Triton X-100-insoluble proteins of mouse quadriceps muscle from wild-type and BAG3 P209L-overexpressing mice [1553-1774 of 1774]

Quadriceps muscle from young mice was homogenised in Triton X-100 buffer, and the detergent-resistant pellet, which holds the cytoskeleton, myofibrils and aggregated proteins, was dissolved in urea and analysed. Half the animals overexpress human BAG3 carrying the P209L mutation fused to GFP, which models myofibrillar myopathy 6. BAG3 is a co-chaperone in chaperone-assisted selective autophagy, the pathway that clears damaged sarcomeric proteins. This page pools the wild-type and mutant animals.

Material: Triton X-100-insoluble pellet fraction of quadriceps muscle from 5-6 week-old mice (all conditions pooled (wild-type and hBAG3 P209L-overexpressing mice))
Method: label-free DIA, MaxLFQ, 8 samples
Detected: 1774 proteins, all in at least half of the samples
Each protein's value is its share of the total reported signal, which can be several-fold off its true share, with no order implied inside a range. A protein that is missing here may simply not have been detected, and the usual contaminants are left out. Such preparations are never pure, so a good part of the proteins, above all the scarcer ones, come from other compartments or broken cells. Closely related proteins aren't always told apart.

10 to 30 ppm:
Aars1, Alanine--tRNA ligase, cytoplasmic | usual location: cytoplasm and nucleus
Abcc9, ATP-binding cassette sub-family C member 9 | usual location: membrane
Acsl3, Fatty acid CoA ligase Acsl3 | usual location: mitochondrion and peroxisome
Add1, Alpha-adducin | usual location: cytoplasm and cytoskeleton
Afap1l1, Actin filament-associated protein 1-like 1 | usual location: cytoplasm and cell projection
Akap1, A-kinase anchor protein 1, mitochondrial | usual location: mitochondrion and endoplasmic reticulum
Ank2, Ankyrin-2 | usual location: cytoplasm and cytoskeleton
Ankrd2, Ankyrin repeat domain-containing protein 2 | usual location: cytoplasm and myofibril
Ap3m1, AP-3 complex subunit mu-1 | usual location: Golgi and cytoplasmic vesicle membrane
Ap4b1, AP-4 complex subunit beta-1 | usual location: Golgi
Atp6v1b2, V-type proton ATPase subunit B, brain isoform | usual location: apical cell membrane and melanosome
Atp6v1h, V-type proton ATPase subunit H | usual location: cytoplasmic vesicle and clathrin-coated vesicle membrane
Bcs1l, Mitochondrial chaperone BCS1 | usual location: mitochondrion
Bop1, Ribosome biogenesis protein BOP1 | usual location: nucleus and nucleolus
Cand1, Cullin-associated NEDD8-dissociated protein 1 | usual location: cytoplasm and nucleus
Carns1, Carnosine synthase 1
Castor2, Cytosolic arginine sensor for mTORC1 subunit 2 | usual location: cytoplasm and cytosol
Cdk5, Cyclin-dependent kinase 5 | usual location: nucleus and cytoplasm
Cdk5rap1, Mitochondrial tRNA methylthiotransferase CDK5RAP1 | usual location: mitochondrion
Clip1, CAP-Gly domain-containing linker protein 1 | usual location: cytoplasm and cytoskeleton
Cog6, Conserved oligomeric Golgi complex subunit 6 | usual location: Golgi
Col2a1, Collagen alpha-1(II) chain | usual location: secreted and extracellular space
Cops2, COP9 signalosome complex subunit 2 | usual location: cytoplasm and nucleus
Cox7a2l, Cytochrome c oxidase subunit 7A2-like, mitochondrial | usual location: mitochondrion
Cpped1, Serine/threonine-protein phosphatase CPPED1 | usual location: cytoplasm
Cyb5d1, Cytochrome b5 domain-containing protein 1 | usual location: cytoplasm and cytoskeleton
Dctn4, Dynactin subunit 4 | usual location: cytoplasm and cytoskeleton
Dkc1, H/ACA ribonucleoprotein complex subunit DKC1 | usual location: nucleus and nucleolus
Dnajc7, DnaJ homolog subfamily C member 7 | usual location: cytoplasm and nucleus
Dnm2, Dynamin-2 | usual location: cytoplasm and cytoskeleton
Dusp3, Dual specificity protein phosphatase 3 | usual location: nucleus and cytoplasm
E2f6, Transcription factor E2F6 | usual location: nucleus
Ech1, Delta(3,5)-Delta(2,4)-dienoyl-CoA isomerase, mitochondrial | usual location: mitochondrion and peroxisome
Ecsit, Evolutionarily conserved signaling intermediate in Toll pathway, mitochondrial | usual location: cytoplasm and nucleus
Eif3g, Eukaryotic translation initiation factor 3 subunit G | usual location: cytoplasm and nucleus
Eif4g3, Eukaryotic translation initiation factor 4 gamma 3
Emg1, Ribosomal RNA small subunit methyltransferase NEP1 | usual location: nucleus and nucleolus
Emilin1, EMILIN-1 | usual location: secreted and extracellular space
Esrra, Steroid hormone receptor ERR1 | usual location: nucleus and cytoplasm
Farsb, Phenylalanine--tRNA ligase beta subunit | usual location: cytoplasm
Fto, Alpha-ketoglutarate-dependent dioxygenase FTO | usual location: nucleus and cytoplasm
Gart, Trifunctional purine biosynthetic protein adenosine-3
Glyr1, Cytokine-like nuclear factor N-PAC | usual location: nucleus and chromosome
Hipk3, Homeodomain-interacting protein kinase 3 | usual location: cytoplasm and nucleus
Inppl1, Phosphatidylinositol 3,4,5-trisphosphate 5-phosphatase 2 | usual location: cytoplasm and cytosol
Ipo13, Importin-13 | usual location: cytoplasm and nucleus
Itih2, Inter-alpha-trypsin inhibitor heavy chain H2 | usual location: secreted
Itpa, Inosine triphosphate pyrophosphatase | usual location: cytoplasm
Kctd9, BTB/POZ domain-containing protein KCTD9
Kdm4b, Lysine-specific demethylase 4B | usual location: nucleus
Klhl8, Kelch-like protein 8
Lpp, Lipoma-preferred partner homolog | usual location: nucleus and cytoplasm
Lrrc58, Leucine-rich repeat-containing protein 58
Man2a2, Alpha-mannosidase 2x | usual location: Golgi
Mapk1, Mitogen-activated protein kinase 1 | usual location: cytoplasm and cytoskeleton
Mark2, Serine/threonine-protein kinase MARK2 | usual location: cell membrane and lateral cell membrane
Mcat, Malonyl-CoA-acyl carrier protein transacylase, mitochondrial | usual location: mitochondrion
Me3, NADP-dependent malic enzyme, mitochondrial | usual location: mitochondrion
Naa15, N-alpha-acetyltransferase 15, NatA auxiliary subunit | usual location: cytoplasm and nucleus
Nadk2, NAD kinase 2, mitochondrial | usual location: mitochondrion
Ncln, BOS complex subunit NCLN | usual location: endoplasmic reticulum
Ndufaf6, NADH dehydrogenase (ubiquinone) complex I, assembly factor 6 | usual location: mitochondrion
Nit2, Omega-amidase NIT2 | usual location: cytoplasm
Nup93, Nuclear pore complex protein Nup93 | usual location: nucleus and nuclear pore complex
Oplah, 5-oxoprolinase | usual location: cytoplasm and cytosol
P4ha2, Prolyl 4-hydroxylase subunit alpha-2 | usual location: endoplasmic reticulum
Pcm1, Pericentriolar material 1 protein | usual location: cytoplasm and cytoskeleton
Pcyt1a, Choline-phosphate cytidylyltransferase A | usual location: cytoplasm and cytosol
Pdcd6ip, Programmed cell death 6-interacting protein | usual location: cytoplasm and cytosol
Pex14, Peroxisomal membrane protein PEX14 | usual location: peroxisome
Pex6, Peroxisomal ATPase PEX6 | usual location: cytoplasm and cytosol
Plaa, Phospholipase A-2-activating protein | usual location: nucleus and cytoplasm
Plekhh3, Pleckstrin homology domain-containing family H member 3
Ppa1, Inorganic pyrophosphatase | usual location: cytoplasm
Ppp1r3d, Protein phosphatase 1 regulatory subunit
Ptbp2, Polypyrimidine tract-binding protein 2 | usual location: nucleus
Rabggta, Geranylgeranyl transferase type-2 subunit alpha
Raf1, RAF proto-oncogene serine/threonine-protein kinase | usual location: cytoplasm and cell membrane
Rapsn, 43 kDa receptor-associated protein of the synapse | usual location: cell membrane and postsynaptic cell membrane
Rbfox1, RNA binding protein fox-1 homolog 1 | usual location: nucleus and cytoplasm
Rer1, Protein RER1 | usual location: Golgi
Rexo2, Oligoribonuclease, mitochondrial | usual location: mitochondrion and cytoplasm
Rraga, Ras-related GTP-binding protein A | usual location: cytoplasm and nucleus
Selenbp1, Methanethiol oxidase | usual location: nucleus and cytoplasm
Selenot, Thioredoxin reductase-like selenoprotein T | usual location: endoplasmic reticulum
Sh3glb2, Endophilin-B2 | usual location: cytoplasm
Sh3rf2, E3 ubiquitin-protein ligase SH3RF2 | usual location: nucleus
Sin3b, Paired amphipathic helix protein Sin3b | usual location: nucleus
Smox, Spermine oxidase | usual location: cytoplasm and nucleus
Snx17, Sorting nexin-17 | usual location: cytoplasm and early endosome
Srpk2, SRSF protein kinase 2 | usual location: cytoplasm and nucleus
Syne2, Nesprin-2 | usual location: nucleus and sarcoplasmic reticulum membrane
Tapt1, Transmembrane anterior posterior transformation protein 1 | usual location: cytoplasm and cytoskeleton
Timm17b, Mitochondrial import inner membrane translocase subunit Tim17-B | usual location: mitochondrion
Timmdc1, Complex I assembly factor TIMMDC1, mitochondrial | usual location: mitochondrion
Tjp1, Tight junction protein 1 | usual location: cell membrane and cell junction
Tkt, Transketolase
Trim27, Zinc finger protein RFP | usual location: nucleus and cytoplasm
Usp4, Ubiquitin carboxyl-terminal hydrolase 4 | usual location: cytoplasm and nucleus
Vps36, Vacuolar protein-sorting-associated protein 36 | usual location: cytoplasm and endosome
Wdr26, WD repeat-containing protein 26 | usual location: cytoplasm and nucleus
Yme1l1, ATP-dependent zinc metalloprotease YME1L1 | usual location: mitochondrion
Ywhaq, 14-3-3 protein theta | usual location: cytoplasm
Zer1, Protein zer-1 homolog
Zyg11b, Protein zyg-11 homolog B

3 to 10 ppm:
9330159F19Rik, RIKEN cDNA 9330159F19 gene
Abcb7, Iron-sulfur clusters transporter ABCB7, mitochondrial | usual location: mitochondrion
Abcd1, ATP-binding cassette sub-family D member 1 | usual location: peroxisome and mitochondrion
Abcf1, ATP-binding cassette sub-family F member 1 | usual location: cytoplasm and nucleus
Abcf3, ATP-binding cassette sub-family F member 3
Abcg2, Broad substrate specificity ATP-binding cassette transporter ABCG2 | usual location: cell membrane and apical cell membrane
Acaa1a, 3-ketoacyl-CoA thiolase A, peroxisomal | usual location: peroxisome
Amacr, Alpha-methylacyl-CoA racemase | usual location: peroxisome and mitochondrion
Anapc5, Anaphase-promoting complex subunit 5 | usual location: nucleus and cytoplasm
Ap1g1, AP-1 complex subunit gamma-1 | usual location: Golgi and cytoplasmic vesicle
Appl1, DCC-interacting protein 13-alpha | usual location: early endosome membrane and nucleus
Arhgap10, Rho GTPase-activating protein 10 | usual location: cytoplasm and perinuclear region
Art1, GPI-linked NAD(P)(+)--arginine ADP-ribosyltransferase 1 | usual location: sarcoplasmic reticulum membrane
Atp2b1, Plasma membrane calcium-transporting ATPase 1 | usual location: cell membrane and basolateral cell membrane
Baz1b, Tyrosine-protein kinase BAZ1B | usual location: nucleus
Cluh, Clustered mitochondria protein homolog | usual location: cytoplasm and cytoplasmic granule
Cog2, Conserved oligomeric Golgi complex subunit 2 | usual location: Golgi
Crip2, Cysteine-rich protein 2
Cul3, Cullin-3 | usual location: nucleus and Golgi
Dbi, Acyl-CoA-binding protein | usual location: endoplasmic reticulum and Golgi
Ddi2, Protein DDI1 homolog 2 | usual location: cytoplasm and cytosol
Ddx28, Probable ATP-dependent RNA helicase DDX28 | usual location: nucleus and mitochondrion
Dnmbp, Dynamin-binding protein | usual location: cytoplasm and Golgi
Dnmt3a, DNA (cytosine-5)-methyltransferase 3A | usual location: nucleus and chromosome
Edc4, Enhancer of mRNA-decapping protein 4 | usual location: cytoplasm and p-body
Eif4e2, Eukaryotic translation initiation factor 4E type 2 | usual location: cytoplasm and p-body
Epdr1, Mammalian ependymin-related protein 1 | usual location: lysosome and secreted
Erp29, Endoplasmic reticulum resident protein 29 | usual location: endoplasmic reticulum and melanosome
Exoc2, Exocyst complex component 2 | usual location: midbody and midbody ring
Fam120c, Constitutive coactivator of PPAR-gamma-like protein 2
Fhip1a, FHF complex subunit HOOK-interacting protein 1A
Fscn1, Fascin | usual location: cytoplasm and cytosol
Gcn1, Stalled ribosome sensor GCN1 | usual location: cytoplasm
Gtf2h3, General transcription factor IIH subunit 3 | usual location: nucleus
Hbs1l, HBS1-like protein | usual location: cytoplasm
Hnrnpf, Heterogeneous nuclear ribonucleoprotein F | usual location: nucleus and nucleoplasm
Huwe1, E3 ubiquitin-protein ligase HUWE1 | usual location: cytoplasm and nucleus
Kctd12, BTB/POZ domain-containing protein KCTD12 | usual location: presynaptic cell membrane and postsynaptic cell membrane
L2hgdh, L-2-hydroxyglutarate dehydrogenase, mitochondrial | usual location: mitochondrion
Lypla2, Acyl-protein thioesterase 2 | usual location: cytoplasm
Map1b, Microtubule-associated protein 1B | usual location: cytoplasm and cytoskeleton
Map2k4, Dual specificity mitogen-activated protein kinase kinase 4 | usual location: cytoplasm and nucleus
Map7d1, MAP7 domain-containing protein 1 | usual location: cytoplasm and cytoskeleton
Mfn2, Mitofusin-2 | usual location: mitochondrion
Micu1, Calcium uptake protein 1, mitochondrial | usual location: mitochondrion
Micu3, Calcium uptake protein 3, mitochondrial | usual location: mitochondrion
Mid1ip1, Mid1-interacting protein 1 | usual location: nucleus and cytoplasm
Mpi, Mannose-6-phosphate isomerase | usual location: cytoplasm
Mrps35, Small ribosomal subunit protein mS35 | usual location: mitochondrion
Myorg, Myogenesis-regulating glycosidase | usual location: nucleus and endoplasmic reticulum
Naa25, N-alpha-acetyltransferase 25, NatB auxiliary subunit | usual location: cytoplasm
Nampt, Nicotinamide phosphoribosyltransferase | usual location: nucleus and cytoplasm
Ncam1, Neural cell adhesion molecule 1 | usual location: cell membrane
Nol3, Nucleolar protein 3 | usual location: cytoplasm and mitochondrion
Nol6, Nucleolar protein 6 | usual location: nucleus and nucleolus
Nr4a1, Nuclear receptor subfamily 4 group A member 1 | usual location: nucleus and cytoplasm
Ntpcr, Cancer-related nucleoside-triphosphatase homolog
Nudt21, Cleavage and polyadenylation specificity factor subunit 5 | usual location: nucleus and cytoplasm
Numa1, Nuclear mitotic apparatus protein 1 | usual location: nucleus and nucleoplasm
Nup62, Nuclear pore glycoprotein p62 | usual location: nucleus and nuclear pore complex
Nup85, Nuclear pore complex protein Nup85 | usual location: nucleus and nuclear pore complex
Osbp, Oxysterol-binding protein 1 | usual location: cytoplasm and cytosol
Pink1, Serine/threonine-protein kinase PINK1, mitochondrial | usual location: mitochondrion and cytoplasm
Podn, Podocan | usual location: secreted and extracellular space
Pomgnt2, Protein O-linked-mannose beta-1,4-N-acetylglucosaminyltransferase 2 | usual location: endoplasmic reticulum
Ppp1r7, Protein phosphatase 1 regulatory subunit 7 | usual location: nucleus
Prg4, Proteoglycan 4 | usual location: secreted
Prkacb, cAMP-dependent protein kinase catalytic subunit beta | usual location: cytoplasm and cell membrane
Prss23, Serine protease 23 | usual location: secreted
Psat1, Phosphoserine aminotransferase
Pter, N-acetyltaurine hydrolase | usual location: cytoplasm and cytosol
Ptpa, Serine/threonine-protein phosphatase 2A activator | usual location: cytoplasm and nucleus
Ptrh2, Peptidyl-tRNA hydrolase 2, mitochondrial | usual location: mitochondrion
Pxmp2, Peroxisomal membrane protein 2 | usual location: peroxisome
Ranbp9, Ran-binding protein 9 | usual location: cytoplasm and cell membrane
Rangap1, Ran GTPase-activating protein 1 | usual location: cytoplasm and nucleus
Rbm45, RNA-binding protein 45 | usual location: cytoplasm and nucleus
Rdh13, Retinol dehydrogenase 13 | usual location: mitochondrion
Rgp1, RAB6A-GEF complex partner protein 2 | usual location: cytoplasm and cytosol
Rnf6, E3 ubiquitin-protein ligase RNF6 | usual location: nucleus and cytoplasm
Sacs, Sacsin | usual location: cytoplasm
Samd4a, Protein Smaug homolog 1 | usual location: cytoplasm and cell projection
Samhd1, Deoxynucleoside triphosphate triphosphohydrolase SAMHD1 | usual location: nucleus and chromosome
Sdcbp, Syntenin-1 | usual location: cell junction and focal adhesion
Sec14l5, SEC14-like 5 (S. cerevisiae)
Sec31a, Protein transport protein Sec31A | usual location: cytoplasm and cytoplasmic vesicle
Septin11, Septin-11 | usual location: cytoplasm and cytoskeleton
Septin7, Septin-7 | usual location: cytoplasm and chromosome
Serpina3m, Serine protease inhibitor A3M | usual location: secreted
Slc16a1, Monocarboxylate transporter 1 | usual location: cell membrane and basolateral cell membrane
Slc25a42, Mitochondrial coenzyme A transporter SLC25A42 | usual location: mitochondrion
Slmap, Sarcolemmal membrane-associated protein | usual location: cell membrane and sarcolemma
Smc1a, Structural maintenance of chromosomes protein 1A | usual location: nucleus and chromosome
Snrnp40, U5 small nuclear ribonucleoprotein 40 kDa protein | usual location: nucleus
Spr, Sepiapterin reductase | usual location: cytoplasm
Stat3, Signal transducer and activator of transcription 3 | usual location: cytoplasm and nucleus
Stat5b, Signal transducer and activator of transcription 5B | usual location: cytoplasm and nucleus
Stom, Stomatin | usual location: cell membrane and cytoplasm
Supt16h, FACT complex subunit SPT16 | usual location: nucleus and chromosome
Tfrc, Transferrin receptor protein 1 | usual location: cell membrane and melanosome
Tnk2, Activated CDC42 kinase 1 | usual location: cell membrane and nucleus
Trappc11, Trafficking protein particle complex subunit 11 | usual location: Golgi
Tsc22d3, TSC22 domain family protein 3 | usual location: cytoplasm and nucleus
Tubgcp2, Gamma-tubulin complex component 2 | usual location: cytoplasm and cytoskeleton
Ube3a, Ubiquitin-protein ligase E3A | usual location: cytoplasm and nucleus
Usp14, Ubiquitin carboxyl-terminal hydrolase 14 | usual location: cytoplasm and cell membrane
Usp25, Ubiquitin carboxyl-terminal hydrolase 25 | usual location: cytoplasm and nucleus
Utp6, U3 small nucleolar RNA-associated protein 6 homolog | usual location: nucleus and nucleolus
Vps29, Vacuolar protein sorting-associated protein 29 | usual location: cytoplasm and membrane
Vps33a, Vacuolar protein sorting-associated protein 33A | usual location: cytoplasmic vesicle and late endosome membrane
Vps41, Vacuolar protein sorting-associated protein 41 homolog | usual location: endosome membrane and late endosome membrane
Wdr36, WD repeat domain 36
Wdr82, WD repeat-containing protein 82 | usual location: nucleus and chromosome
Xab2, Pre-mRNA-splicing factor SYF1 | usual location: nucleus
Znf326, DBIRD complex subunit ZNF326 | usual location: nucleus

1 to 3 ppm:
Atrx, Transcriptional regulator ATRX | usual location: nucleus and chromosome
Copz2, Coatomer subunit zeta-2 | usual location: cytoplasm and cytosol